Bcl7c (B-cell CLL/lymphoma 7 protein family member C), Mus musculus

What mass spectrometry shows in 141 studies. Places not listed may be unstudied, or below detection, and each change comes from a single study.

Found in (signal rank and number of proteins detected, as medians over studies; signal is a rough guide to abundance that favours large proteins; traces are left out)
hepatoma cells [rank 1500 of 8600 (1 study)]
mIMCD3 cells [rank 1400 of 5400 (1 study)]
intestine [rank 1800 of 7800 (2 studies, 1400 to 2200)]
pancreatic cancer cells [rank 1800 of 7100 (1 study)]
MEF cells [rank 1600 of 5100 (1 study)]
γδT17 cells [rank 1800 of 6100 (1 study)]
late 1-cell embryo [rank 1700 of 5200 (2 studies, 1300 to 2100)]
bone marrow neutrophils [rank 1500 of 3700 (2 studies, 1200 to 1700)]
small intestine epithelium [rank 1700 of 4900 (1 study)]
MII oocytes [rank 1800 of 5200 (2 studies, 1400 to 2200)]
intestinal epithelial cells [rank 2200 of 7300 (1 study)]
kidney glomerulus [rank 2500 of 8800 (1 study)]
retina [rank 2300 of 6900 (2 studies, 1400 to 3300)]
J774A.1 cells [rank 2200 of 5900 (1 study)]
spleen [rank 2600 of 8100 (5 studies, 1500 to 4200)]
pancreatic cancer organoids [rank 2100 of 5100 (1 study)]
Neuro-2a cells [rank 2500 of 7200 (2 studies, 2300 to 2700)]
large intestine [rank 2600 of 7300 (1 study)]
blastocyst [rank 2200 of 5200 (2 studies, 1600 to 2900)]
CD4+ T cells [rank 2500 of 6100 (5 studies, 1900 to 3200)]
splenic red pulp macrophages [rank 2600 of 6400 (1 study)]
cardiac outflow tract [rank 2600 of 6200 (1 study)]
ovary [rank 2700 of 6900 (2 studies, 1600 to 3800)]
T cells [rank 2700 of 6800 (2 studies, 2100 to 3200)]
embryonic stem cells [rank 2500 of 5700 (7 studies, 1800 to 3400)]
late 2-cell embryo [rank 2400 of 5200 (2 studies, 2000 to 2800)]
skeletal muscle [rank 2900 of 7500 (2 studies, 1900 to 3900)]
RAW264.7 cells [rank 2500 of 5700 (2 studies, 1900 to 3200)]
stomach [rank 2900 of 7700 (3 studies, 2300 to 4100)]
pancreatic epithelial cells [rank 2500 of 5400 (1 study)]
bone marrow [rank 3000 of 7600 (2 studies, 2900 to 3100)]
glomerulus [rank 3000 of 7400 (2 studies, 2700 to 3200)]
muscle stem cells [rank 2700 of 5900 (2 studies, 2500 to 2800)]
peritoneal macrophages [rank 2900 of 6800 (1 study)]
kidney [rank 3100 of 7900 (3 studies, 2200 to 4100)]
lung [rank 3000 of 7400 (8 studies, middle half 2600 to 3500)]
hematopoietic progenitor cells [rank 2900 of 6600 (1 study)]
lung adenocarcinoma cells [rank 2700 of 5500 (1 study)]
glomeruli [rank 3600 of 9700 (1 study)]
thymus [rank 3300 of 7900 (2 studies, 3100 to 3500)]
heart [rank 2900 of 5900 (2 studies, 2500 to 3200)]
CD8+ T cells [rank 3100 of 6700 (9 studies, middle half 2600 to 3300)]
C2C12 cells [rank 3000 of 6100 (2 studies, 2800 to 3300)]
NIH-3T3 cells [rank 3100 of 6200 (2 studies, 2300 to 3900)]
microglia [rank 3400 of 7200 (4 studies, 3100 to 3500)]
subcutaneous white adipose tissue [rank 3100 of 6100 (1 study)]
paw skin [rank 3400 of 6900 (2 studies, 2700 to 4100)]
small intestine [rank 3200 of 6000 (2 studies, 1800 to 4500)]
brain [rank 3500 of 7400 (3 studies, 2400 to 4400)]
spinal cord stem cell cultures [rank 3600 of 7700 (1 study)]
blood myeloid cells [rank 3200 of 6000 (1 study)]
Hepa 1-6 cells [rank 3300 of 6100 (2 studies, 1900 to 4600)]
gonadal adipose tissue [rank 3400 of 6400 (1 study)]
intestinal crypts [rank 2700 of 4100 (1 study)]
spinal cord macrophages [rank 3900 of 8400 (1 study)]
tenocytes [rank 3400 of 6200 (1 study)]
colon [rank 4100 of 8800 (3 studies, 2200 to 4300)]
liver [rank 3700 of 6800 (7 studies, 1800 to 4500)]
cortical GFP-negative cells [rank 3100 of 4700 (1 study)]
kidney tubules [rank 3800 of 6600 (1 study)]
embryonic fibroblasts [rank 3900 of 6800 (11 studies, middle half 2700 to 4100)]
cytotoxic T cells [rank 3900 of 6600 (5 studies, 3500 to 4300)]
activated B cells [rank 4300 of 7800 (2 studies, 3300 to 5300)]
CGR8 cells [rank 3800 of 6000 (1 study)]
immortalized bone marrow-derived macrophages [rank 3900 of 6300 (1 study)]
testis [rank 4600 of 8400 (3 studies, 3600 to 4900)]
Th2 cells [rank 4300 of 7100 (1 study)]
bone marrow-derived macrophages [rank 4100 of 6400 (2 studies, 4100 to 4200)]
gonadal white adipocytes [rank 4500 of 7600 (1 study)]
B cells [rank 4300 of 6800 (2 studies, 4200 to 4500)]
mast cells [rank 4300 of 6600 (1 study)]
pluripotent stem cells [rank 4600 of 7000 (1 study)]
pancreas [rank 4800 of 7400 (2 studies, 4500 to 5100)]
lymph node T cells [rank 4700 of 7000 (1 study)]
cortical neurons [rank 5200 of 7700 (2 studies, 4600 to 5700)]
IMG microglial cells [rank 5300 of 8100 (1 study)]
blood progenitor cells [rank 5500 of 8300 (1 study)]
MIN6 cells [rank 5700 of 8300 (1 study)]

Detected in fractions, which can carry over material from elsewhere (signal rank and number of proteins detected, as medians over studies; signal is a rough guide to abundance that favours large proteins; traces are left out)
embryonic fibroblasts, chromatin gradient fraction 2 [rank 420 of 1900 (1 study)]
C2C12 cells, nucleus [rank 810 of 5800 (1 study)]
embryonic stem cells, nucleus [rank 1400 of 6700 (1 study)]
embryonic stem cells, chromatin [rank 1400 of 6100 (2 studies, 450 to 2300)]

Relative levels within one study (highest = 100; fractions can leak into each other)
late 1-cell embryo 100, MII oocytes 87, late 2-cell embryo 58, 4-cell embryo 43, down to 8-cell embryo 28
microglia 100, cultured microglia 28, BV-2 cells 9
small intestine 100, large intestine 76, spleen 69, stomach 61, down to brain 38
fractions of neural stem cells: nucleus 100, whole 18, cytosol 7

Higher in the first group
splenic follicular B cells from mice, sorted and activated in culture with anti-IgM and IL-4 for 24 h | Myc knockout vs control | 1.9x (n=3)
primary B cells from mouse lymph nodes | activated vs naive | 1.6x (n=3)
membrane fraction of bone marrow cells from INR leukemic mice co-cultured with bone marrow endothelial cells | Compound 27 Elovl1 inhibitor (7 days) vs vehicle | 31x (n=3)
mouse embryonic fibroblasts and early iPSC colonies during reprogramming with Yamanaka factors | CYLD-deficient vs wild-type, day 3 of reprogramming | 1.5x (n=3)
mouse embryonic fibroblasts and early iPSC colonies during reprogramming with Yamanaka factors | CYLD-deficient vs wild-type, day 4 of reprogramming | 2.1x (n=3)
mouse embryonic stem cells (E14TG2a) differentiated towards epiblast-like cells | 72 h of epiblast-like cell induction vs untreated | 1.6x (n=4)
oocytes isolated from mouse ovaries | postnatal day 5 vs day 2 | 6.1x (n=6)

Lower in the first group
mouse oocytes and preimplantation embryos | 8-cell embryo vs 4-cell embryo | 1.5x (n=3)
splenic CD23+ B cells from mice, purified and stimulated in vitro | TLR9 ligand added vs none, in wild-type B cells stimulated with anti-IgM and anti-CD40 | 2.1x (n=4)
splenic CD23+ B cells from mice, purified and stimulated in vitro | TLR9 ligand added vs none, in Rock1 knockout B cells stimulated with anti-IgM and anti-CD40 | 2.2x (n=4)
brain of C57BL/6J mice | 4 weeks vs 1 week of age | 1.5x (n=9)
primary CD4+ T cells from mice transduced with an empty vector | CD3/CD28 activation for 48 h vs non-stimulated, empty vector | 1.6x (n=4)
mouse embryonic fibroblasts and early iPSC colonies during reprogramming with Yamanaka factors | day 3 vs day 0 of reprogramming, wild-type | 1.7x (n=3)
cultured early preimplantation embryos of mice | cycloheximide (9 h) vs untreated (9 h) | 3.9x (n=2)
cultured early preimplantation embryos of mice | cycloheximide (12 h) vs untreated (12 h) | 3.6x (n=2)
kidney of C57BL/6J mice | 4 weeks vs 1 week of age | 2.1x (n=10)
mouse oocytes and preimplantation embryos | late 2-cell embryo vs late 1-cell embryo | 1.7x (n=3)
cultured primary mouse mast cells | IgE, IL-4 and IL-33 vs untreated | 1.7x (n=4)
mouse MBEC4 brain microvascular endothelial cells | low arginine vs normal arginine medium, both with GCN2iB | 2.3x (n=3)
mouse embryonic fibroblast (MEF) cells | osmotic stress (sucrose 450 mosm/L, 24 h) vs control medium, both mock transfected | 1.8x (n=5)
mouse embryonic fibroblast (MEF) cells | osmotic stress (sucrose 450 mosm/L, 24 h) vs control medium, both Bpgm knockdown | 1.6x (n=5)

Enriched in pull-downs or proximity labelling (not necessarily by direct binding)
anti-ARID1A pull-downs from mouse embryonic stem cells vs anti-rabbit IgG pull-downs from mouse embryonic stem cells | anti-ARID1A pull-down vs rabbit IgG control | quantified only in ARID1A IP (n=3)
anti-FLAG pull-downs from nuclear lysates of mouse embryonic stem cells | Smarca5-FLAG pull-down vs untagged wild-type control pull-down | quantified only in Smarca5-FLAG (n=3)

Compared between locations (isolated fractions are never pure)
mouse neural stem cells | nucleus vs whole cell input | 5.7x higher (n=4)
mouse neural stem cells | nucleus vs cytosol | 13x higher (n=4)

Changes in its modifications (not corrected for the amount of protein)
S100 phosphorylation (O08664): mouse Ba/F3 pro-B cells expressing JAK2 V617F | Ybx1 shRNA knockdown vs non-targeting shRNA | 3.1x higher (n=4)
S100 phosphorylation (O08664): mouse embryonic stem cells (E14TG2a) differentiated towards epiblast-like cells | 72 h of epiblast-like cell induction vs untreated | 2.5x higher (n=4)
S103 phosphorylation (O08664): mouse embryonic stem cells (E14TG2a) differentiated towards epiblast-like cells | 72 h of epiblast-like cell induction vs untreated | 2.9x higher (n=4)
S106 phosphorylation (O08664): mouse embryonic stem cells (E14TG2a) differentiated towards epiblast-like cells | 72 h of epiblast-like cell induction vs untreated | 2.2x higher (n=4)
S114 phosphorylation (O08664): ULK1/ULK2 double knockout mouse embryonic fibroblasts | HBSS starvation (1 h) vs fed DMEM, in ULK1-re-expressing cells | 1.6x lower (n=5)
S122 phosphorylation (O08664): mouse Ba/F3 pro-B cells expressing JAK2 V617F | MEK inhibitor vs DMSO | quantified only in DMSO (n=4)
S122 phosphorylation (O08664): mouse embryonic stem cells (E14TG2a) differentiated towards epiblast-like cells | 72 h of epiblast-like cell induction vs untreated | quantified only in 72 h (n=4)
S126 phosphorylation (O08664): mouse 3T3-L1 adipocytes differentiated in culture | antimycin A vs untreated, both unstimulated | 3.7x higher (n=4)
S126 phosphorylation (O08664): ULK1/ULK2 double knockout mouse embryonic fibroblasts | HBSS starvation (1 h) vs fed DMEM, in ULK1-re-expressing cells | 11x lower (n=5)
S126 phosphorylation (O08664): mouse embryonic stem cells (E14TG2a) differentiated towards epiblast-like cells | 72 h of epiblast-like cell induction vs untreated | 3.8x higher (n=4)
S97 phosphorylation (O08664): mouse embryonic stem cells (E14TG2a) differentiated towards epiblast-like cells | 72 h of epiblast-like cell induction vs untreated | 2.3x higher (n=4)
S97 and/or S100 phosphorylation (O08664): mouse 3T3-L1 adipocytes differentiated in culture | chronic insulin vs untreated, both insulin-stimulated | 1.9x higher (n=4)
S97 and/or S100 phosphorylation (O08664): mouse 3T3-L1 adipocytes differentiated in culture | TNF vs untreated, both insulin-stimulated | 1.9x higher (n=4)
T118 phosphorylation (O08664): mouse Ba/F3 pro-B cells expressing JAK2 V617F | Ybx1 shRNA knockdown vs non-targeting shRNA | 2x higher (n=4)
T118 phosphorylation (O08664): mouse Ba/F3 cells expressing FLT3-ITD with the insertion in the juxtamembrane domain | quizartinib (24 h) vs untreated | 1.7x higher (n=4)
T118 phosphorylation (O08664): ULK1/ULK2 double knockout mouse embryonic fibroblasts | HBSS starvation (1 h) vs fed DMEM, in ULK1-re-expressing cells | 3.2x lower (n=5)
T118 and/or T128 phosphorylation (O08664): quiescent primary lung fibroblasts from mice, grown to confluence in culture | 450 mOsm/l medium vs 350 mOsm/l control, both at 37 °C | 1.7x lower (n=2)
T128 phosphorylation (O08664): mouse Ba/F3 pro-B cells expressing JAK2 V617F | MEK inhibitor vs DMSO | quantified only in DMSO (n=4)
T128 phosphorylation (O08664): mouse Ba/F3 pro-B cells expressing JAK2 V617F | Ybx1 shRNA knockdown vs non-targeting shRNA | 2.1x higher (n=4)